## Human blood plasma lipids 4 h after a GLA-rich versus a control-fat meal

Healthy adults ate a test meal made with either gamma-linolenic acid-rich borage oil or a control blend of corn, safflower, sunflower and olive oils, in a blinded crossover design. Plasma taken 4 h after each meal is compared. Gamma-linolenic acid is an omega-6 18:3 fatty acid that is scarce in most other dietary fats.

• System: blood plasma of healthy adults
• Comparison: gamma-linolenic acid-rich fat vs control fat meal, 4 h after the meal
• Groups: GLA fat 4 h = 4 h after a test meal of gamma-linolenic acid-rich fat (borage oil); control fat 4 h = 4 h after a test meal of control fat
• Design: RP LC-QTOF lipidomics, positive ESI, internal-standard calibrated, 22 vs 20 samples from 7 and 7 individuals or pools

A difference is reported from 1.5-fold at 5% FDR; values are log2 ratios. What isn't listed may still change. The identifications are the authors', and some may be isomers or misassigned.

Of 205 compounds compared, 10 were higher and none lower in “GLA fat 4 h” than in “control fat 4 h”.

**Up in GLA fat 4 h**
name	log2 ratio	q
TG 54:8	+5.6	3e-05
TG 54:9	+4.6	0.002
TG 58:4	+3.0	0.02
TG 60:4	+2.9	0.03
TG 48:5	+2.6	0.03
DG 36:5	+2.6	0.04
TG 52:6	+2.4	0.03
TG 58:5	+2.1	0.02
TG 54:7	+1.9	0.03
TG 56:9	+1.8	0.03

TG 54:8 and 54:9, which fit triacylglycerols carrying two or three 18:3 chains, stand out most strongly. The diacylglycerol DG 36:5, consistent with an 18:3 plus an 18:2 chain, is also higher, likely from partial breakdown of meal-derived triacylglycerol. All the listed differences are increases after the borage oil meal. The samples in each group are repeat test days from 7 individuals, not independent people.